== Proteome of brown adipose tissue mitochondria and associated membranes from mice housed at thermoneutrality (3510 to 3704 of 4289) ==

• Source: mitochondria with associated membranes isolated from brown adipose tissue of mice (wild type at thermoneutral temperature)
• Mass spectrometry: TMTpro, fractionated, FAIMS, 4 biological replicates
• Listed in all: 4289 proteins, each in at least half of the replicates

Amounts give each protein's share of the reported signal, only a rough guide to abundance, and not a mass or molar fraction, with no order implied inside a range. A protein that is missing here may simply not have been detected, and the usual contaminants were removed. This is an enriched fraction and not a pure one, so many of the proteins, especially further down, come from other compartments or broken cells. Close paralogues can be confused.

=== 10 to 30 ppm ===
Symbol	Accession	Name	Usual location
Abhd14b	Q8VCR7	Putative protein-lysine deacylase ABHD14B	cytoplasm and nucleus
Adissp	Q9D1K7	Adipose-secreted signaling protein	secreted
Agr3	Q8R3W7	Anterior gradient protein 3	endoplasmic reticulum and cytoplasm
Akap12	Q9WTQ5	A-kinase anchor protein 12	cytoplasm and cytoskeleton
Akr1c6	P70694	Estradiol 17 beta-dehydrogenase 5	
Aldh18a1	Q9Z110	Delta-1-pyrroline-5-carboxylate synthase	mitochondrion
Alpl	P09242	Alkaline phosphatase, tissue-nonspecific isozyme	cell membrane and extracellular vesicle membrane
Anapc7	Q9WVM3	Anaphase-promoting complex subunit 7	cytoplasm and cytoskeleton
Aprt	P08030	Adenine phosphoribosyltransferase	cytoplasm
Arfgap1	Q9EPJ9	ADP-ribosylation factor GTPase-activating protein 1	cytoplasm and Golgi
Arhgap29	Q8CGF1	Rho GTPase-activating protein 29	
Arhgef11	Q68FM7	Rho guanine nucleotide exchange factor (GEF) 11	
Arhgef2	Q60875	Rho guanine nucleotide exchange factor 2	cytoplasm and cytoskeleton
Arl6ip4	Q9JM93	ADP-ribosylation factor-like protein 6-interacting protein 4	nucleus and nucleolus
Atad2	Q8CDM1	ATPase family AAA domain-containing protein 2	nucleus
Atp6v0a2	P15920	V-type proton ATPase 116 kDa subunit a 2	cell membrane and endosome membrane
Baz1a	O88379	Bromodomain adjacent to zinc finger domain protein 1A	nucleus
Blvra	Q9CY64	Biliverdin reductase A	cytoplasm and cytosol
Brd2	Q7JJ13	Bromodomain-containing protein 2	nucleus and chromosome
C1qc	Q02105	Complement C1q subcomponent subunit C	secreted and cell surface
Camlg	P49070	Guided entry of tail-anchored proteins factor CAMLG	endoplasmic reticulum
Cbx8	Q9QXV1	Chromobox protein homolog 8	nucleus and chromosome
Cc2d1a	Q8K1A6	Coiled-coil and C2 domain-containing protein 1A	cytoplasm and nucleus
Ccm2	Q8K2Y9	Cerebral cavernous malformations protein 2 homolog	cytoplasm
Cdc23	Q8BGZ4	Cell division cycle protein 23 homolog	
Cdc34	Q8CFI2	Ubiquitin-conjugating enzyme E2 R1	cytoplasm and nucleus
Cdc42ep4	Q9JM96	Cdc42 effector protein 4	endomembrane system and cytoplasm
Chchd4	Q8VEA4	Mitochondrial intermembrane space import and assembly protein 40	mitochondrion
Cnot2	Q8C5L3	CCR4-NOT transcription complex subunit 2	cytoplasm and nucleus
Cog2	Q921L5	Conserved oligomeric Golgi complex subunit 2	Golgi
Col15a1	O35206	Collagen alpha-1(XV) chain	secreted and extracellular space
Cops6	O88545	COP9 signalosome complex subunit 6	cytoplasm and nucleus
Cpsf2	O35218	Cleavage and polyadenylation specificity factor subunit 2	nucleus
Cst3	P21460	Cystatin-C	secreted
Ctbp1	O88712	C-terminal-binding protein 1	cytoplasm and nucleus
Ctbs	Q8R242	Di-N-acetylchitobiase	lysosome
Dazap1	Q9JII5	DAZ-associated protein 1	cytoplasm and nucleus
Dcun1d5	Q9CXV9	DCN1-like protein 5	nucleus and cytoplasm
Dda1	Q9D9Z5	DET1- and DDB1-associated protein 1	
Ddx39a	Q8VDW0	ATP-dependent RNA helicase DDX39A	nucleus and cytoplasm
Dhfr	P00375	Dihydrofolate reductase	mitochondrion and cytoplasm
Dlg5	E9Q9R9	Disks large homolog 5	cell junction and cell membrane
Dmap1	Q9JI44	DNA methyltransferase 1-associated protein 1	nucleus and cytoplasm
Dnajc16	Q80TN4	DnaJ homolog subfamily C member 16	endoplasmic reticulum
Dock9	Q8BIK4	Dedicator of cytokinesis protein 9	endomembrane system
Dpp3	Q99KK7	Dipeptidyl peptidase 3	cytoplasm and cytosol
Dram2	Q9CR48	DNA damage-regulated autophagy modulator protein 2	lysosome and photoreceptor inner segment
Eif2a	Q8BJW6	Eukaryotic translation initiation factor 2A	
Eogt	Q8BYW9	EGF domain-specific O-linked N-acetylglucosamine transferase	endoplasmic reticulum
Ercc4	Q9QZD4	DNA repair endonuclease XPF	nucleus and chromosome
Esf1	Q3V1V3	ESF1 homolog	nucleus and nucleolus
Exd2	Q8VEG4	Exonuclease 3'-5' domain-containing protein 2	mitochondrion and nucleus
Fam177a1	Q8BR63	Protein FAM177A1	
Fam98a	Q3TJZ6	Protein FAM98A	
Fkbp10	Q61576	Peptidyl-prolyl cis-trans isomerase FKBP10	endoplasmic reticulum
Fndc3a	Q8BX90	Fibronectin type-III domain-containing protein 3A	Golgi
Galnt3	P70419	Polypeptide N-acetylgalactosaminyltransferase 3	Golgi
Gatad2b	Q8VHR5	Transcriptional repressor p66-beta	nucleus and chromosome
Glyctk	A0A0R4J1H2	Isoform of Q8QZY2, Glycerate kinase	
Gnl3	Q8CI11	Guanine nucleotide-binding protein-like 3	nucleus and nucleolus
Golt1b	Q9CR60	Vesicle transport protein GOT1B	Golgi
Gorasp1	Q91X51	Golgi reassembly-stacking protein 1	Golgi
Gphn	Q8BUV3	Gephyrin	postsynaptic cell membrane and cell membrane
Gss	P51855	Glutathione synthetase	
Gtf2b	P62915	Transcription initiation factor IIB	nucleus and chromosome
Gtf3c1	Q8K284	General transcription factor 3C polypeptide 1	nucleus
Gulp1	Q8K2A1	PTB domain-containing engulfment adapter protein 1	cytoplasm
Hcls1	P49710	Hematopoietic lineage cell-specific protein	mitochondrion
Heatr5a	Q5PRF0	HEAT repeat-containing protein 5A	
Hoga1	Q9DCU9	4-hydroxy-2-oxoglutarate aldolase, mitochondrial	mitochondrion
Hras	Q61411	GTPase HRas	cell membrane and Golgi
Hrg	Q9ESB3	Histidine-rich glycoprotein	secreted
Hspa13	Q8BM72	Heat shock 70 kDa protein 13	microsome and endoplasmic reticulum
Ilvbl	Q8BU33	2-hydroxyacyl-CoA lyase 2	endoplasmic reticulum
Isy1	Q69ZQ2	Pre-mRNA-splicing factor ISY1 homolog	nucleus
Kdelr3	Q8R1L4	ER lumen protein-retaining receptor 3	endoplasmic reticulum and Golgi
Kif23	E9Q5G3	Kinesin-like protein KIF23	nucleus and cytoplasm
Kit	P05532	Mast/stem cell growth factor receptor Kit	cell membrane and cytoplasm
Klhl7	Q8BUL5	Kelch-like protein 7	nucleus and cytoplasm
Kng2	Q6S9I3	Bradykinin	
Kpna4	O35343	Importin subunit alpha-3	cytoplasm and nucleus
Krt18	P05784	Keratin, type I cytoskeletal 18	nucleus and cytoplasm
Lemd3	Q9WU40	Inner nuclear membrane protein Man1	nucleus
Mapkapk2	P49138	MAP kinase-activated protein kinase 2	cytoplasm and nucleus
Mcfd2	Q8K5B2	Multiple coagulation factor deficiency protein 2 homolog	endoplasmic reticulum and Golgi
Mcrip2	Q9CQB2	MAPK regulated corepressor interacting protein 2	cytoplasm and stress granule
Med17	Q8VCD5	Mediator of RNA polymerase II transcription subunit 17	nucleus
Mov10	P23249	Putative helicase MOV-10	cytoplasm and p-body
Mpdz	Q8VBX6	Multiple PDZ domain protein	cell membrane and apical cell membrane
Mta1	Q8K4B0	Metastasis-associated protein MTA1	nucleus and cytoplasm
Mtfr1	Q99MB2	Mitochondrial fission regulator 1	mitochondrion
Mthfd1l	Q3V3R1	Monofunctional C1-tetrahydrofolate synthase, mitochondrial	mitochondrion
Mthfd2	P18155	Bifunctional methylenetetrahydrofolate dehydrogenase/cyclohydrolase, mitochondrial	mitochondrion
Mup2	P11589	Major urinary protein 2	secreted
Ndrg1	Q62433	Protein NDRG1	cytoplasm and cytosol
Nedd4	P46935	E3 ubiquitin-protein ligase NEDD4	cytoplasm and nucleus
Nedd8	P29595	Ubiquitin-like protein NEDD8	nucleus
Nek9	Q8K1R7	Serine/threonine-protein kinase Nek9	cytoplasm and nucleus
Nfkb1	P25799	Nuclear factor NF-kappa-B p105 subunit	cytoplasm and nucleus
Ngrn	Q99KS2	Neugrin	nucleus and secreted
Nme6	O88425	Nucleoside diphosphate kinase 6	
Nol3	Q9D1X0	Nucleolar protein 3	cytoplasm and mitochondrion
Nup35	Q8R4R6	Nucleoporin NUP35	nucleus and nuclear pore complex
Nup88	Q8CEC0	Nuclear pore complex protein Nup88	nucleus and nuclear pore complex
Ostf1	Q62422	Osteoclast-stimulating factor 1	cytoplasm
P03987	P03987	Ig gamma-3 chain C region	cell membrane and secreted
P06344	P06344	H-2 class II histocompatibility antigen, A-U beta chain	membrane
Pacs1	Q8K212	Phosphofurin acidic cluster sorting protein 1	Golgi
Pbrm1	Q8BSQ9	Protein polybromo-1	nucleus
Pde8a	O88502	High affinity cAMP-specific and IBMX-insensitive 3',5'-cyclic phosphodiesterase 8A	
Pdpk1	Q9Z2A0	3-phosphoinositide-dependent protein kinase 1	cytoplasm and nucleus
Pelp1	Q9DBD5	Proline-, glutamic acid- and leucine-rich protein 1	nucleus and nucleolus
Pet117	P0DJF2	Protein PET117 homolog, mitochondrial	mitochondrion
Phc3	Q8CHP6	Polyhomeotic-like protein 3	nucleus
Pigt	Q8BXQ2	GPI-anchor transamidase component PIGT	endoplasmic reticulum
Plcg1	Q62077	1-phosphatidylinositol 4,5-bisphosphate phosphodiesterase gamma-1	cell projection and lamellipodium
Pno1	Q9CPS7	RNA-binding protein PNO1	nucleus and nucleolus
Poldip3	Q8BG81	Polymerase delta-interacting protein 3	nucleus and cytoplasm
Pole3	Q9JKP7	DNA polymerase epsilon subunit 3	nucleus
Polr1b	P70700	DNA-directed RNA polymerase I subunit RPA2	nucleus and nucleolus
Ppp1cc	P63087	Serine/threonine-protein phosphatase PP1-gamma catalytic subunit	cytoplasm and nucleus
Ppp2ca	P63330	Serine/threonine-protein phosphatase 2A catalytic subunit alpha isoform	cytoplasm and nucleus
Ppp6r1	Q7TSI3	Serine/threonine-protein phosphatase 6 regulatory subunit 1	cytoplasm
Ppt2	O35448	Lysosomal thioesterase PPT2	lysosome
Pqbp1	Q91VJ5	Polyglutamine-binding protein 1	nucleus and cytoplasmic granule
Prps2	Q9CS42	Ribose-phosphate pyrophosphokinase 2	
Psmd12	Q9D8W5	26S proteasome non-ATPase regulatory subunit 12	
Ptpn6	P29351	Tyrosine-protein phosphatase non-receptor type 6	cytoplasm and nucleus
Ptprc	P06800	Receptor-type tyrosine-protein phosphatase C	cell membrane and membrane raft
Pvr	Q8K094	Poliovirus receptor	
Rbbp5	Q8BX09	Retinoblastoma-binding protein 5	nucleus
Rbm47	Q91WT8	RNA-binding protein 47	nucleus and cytoplasm
Rcl1	Q9JJT0	RNA 3'-terminal phosphate cyclase-like protein	nucleus and nucleolus
Rela	Q04207	Transcription factor p65	nucleus and cytoplasm
Rfc1	P35601	Replication factor C subunit 1	nucleus
Ring1	O35730	E3 ubiquitin-protein ligase RING1	nucleus
Rp2	Q9EPK2	Protein XRP2	cell membrane and cell projection
Rspry1	Q8BVR6	RING finger and SPRY domain-containing protein 1	secreted
Rtn2	O70622	Reticulon-2	endoplasmic reticulum and sarcoplasmic reticulum membrane
S100a16	Q9D708	Protein S100-A16	nucleus and nucleolus
Scarb1	Q61009	Scavenger receptor class B member 1	cell membrane and membrane
Scfd2	Q8BTY8	Sec1 family domain-containing protein 2	
Sde2	Q8K1J5	Splicing regulator SDE2	nucleus and cytoplasm
Sec13	Q9D1M0	Protein SEC13 homolog	cytoplasmic vesicle and copii-coated vesicle membrane
Serf1	O88892	Small EDRK-rich factor 1	cytoplasm and cytosol
Setd3	Q91WC0	Actin-histidine N-methyltransferase	cytoplasm and nucleus
Setd7	Q8VHL1	Histone-lysine N-methyltransferase SETD7	nucleus and chromosome
Sf1	Q64213	Splicing factor 1	nucleus
Shtn1	Q8K2Q9	Shootin-1	perikaryon and cell projection
Slain2	Q8CI08	SLAIN motif-containing protein 2	cytoplasm and cytoskeleton
Slc28a2	O88627	Sodium/nucleoside cotransporter 2	membrane and apicolateral cell membrane
Slc9a6	A1L3P4	Sodium/hydrogen exchanger 6	endosome membrane and recycling endosome membrane
Snx12	O70493	Sorting nexin-12	membrane
Sorcs2	Q9EPR5	VPS10 domain-containing receptor SorCS2	cell membrane and cell projection
Spats2l	E9PZE9	Isoform of Q91WJ7, SPATS2-like protein	
Spcs3	Q6ZWQ7	Signal peptidase complex subunit 3	endoplasmic reticulum
Srek1	Q8BZX4	Splicing regulatory glutamine/lysine-rich protein 1	nucleus
Srrm1	Q52KI8	Serine/arginine repetitive matrix protein 1	nucleus
Stau1	Q9Z108	Double-stranded RNA-binding protein Staufen homolog 1	cytoplasm and rough endoplasmic reticulum
Steep1	Q8VDP2	STING ER exit protein	cytoplasm and endoplasmic reticulum
Stk26	Q99JT2	Serine/threonine-protein kinase 26	cytoplasm and Golgi
Strip1	Q8C079	Striatin-interacting protein 1	cytoplasm
Strn4	P58404	Striatin-4	cytoplasm and membrane
Sugt1	Q9CX34	Protein SGT1 homolog	cytoplasm and nucleus
Syne2	Q6ZWQ0	Nesprin-2	nucleus and sarcoplasmic reticulum membrane
Tbc1d20	Q9D9I4	TBC1 domain family member 20	membrane
Tcea1	P10711	Transcription elongation factor A protein 1	nucleus
Thoc7	Q7TMY4	THO complex subunit 7 homolog	cytoplasm and nucleus
Timm8a1	Q9WVA2	Mitochondrial import inner membrane translocase subunit Tim8 A	mitochondrion
Timp2	P25785	Metalloproteinase inhibitor 2	secreted
Tk1	P04184	Thymidine kinase, cytosolic	cytoplasm
Tmem106b	Q80X71	Transmembrane protein 106B	late endosome membrane and lysosome
Tmem30a	Q8VEK0	Cell cycle control protein 50A	membrane and cell membrane
Tnfaip8	Q921Z5	Tumor necrosis factor alpha-induced protein 8	cytoplasm
Trappc8	A0A286YCX6	Trafficking protein particle complex 8	
Trip13	Q3UA06	Pachytene checkpoint protein 2 homolog	
Tsr1	Q5SWD9	Pre-rRNA-processing protein TSR1 homolog	nucleus and nucleolus
Uba3	Q8C878	NEDD8-activating enzyme E1 catalytic subunit	
Ubqln1	Q8R317	Ubiquilin-1	nucleus and cytoplasm
Ubxn1	Q922Y1	UBX domain-containing protein 1	cytoplasm
Ufm1	P61961	Ubiquitin-fold modifier 1	nucleus and cytoplasm
Ufsp2	Q99K23	Ufm1-specific protease 2	endoplasmic reticulum and cytoplasm
Ugdh	O70475	UDP-glucose 6-dehydrogenase	
Usp47	Q8BY87	Ubiquitin carboxyl-terminal hydrolase 47	cytoplasm
Utp14b	Q6EJB6	U3 small nucleolar RNA-associated protein 14 homolog B	nucleus and nucleolus
Utp6	Q8VCY6	U3 small nucleolar RNA-associated protein 6 homolog	nucleus and nucleolus
Vamp3	P63024	Vesicle-associated membrane protein 3	early endosome membrane and recycling endosome membrane
Vps16	Q920Q4	Vacuolar protein sorting-associated protein 16 homolog	late endosome membrane and lysosome
Vps50	Q8CI71	Syndetin	recycling endosome and membrane
Wdr36	Q3TAQ9	WD repeat domain 36	
Ythdf2	Q91YT7	YTH domain-containing family protein 2	cytoplasm and cytosol
Zc3h7b	F8VPP8	Zinc finger CCCH type-containing 7B	
Znf330	Q922H9	Zinc finger protein 330	nucleus and nucleolus
Znf638	Q61464	Zinc finger protein 638	nucleus
Zranb2	Q9R020	Zinc finger Ran-binding domain-containing protein 2	nucleus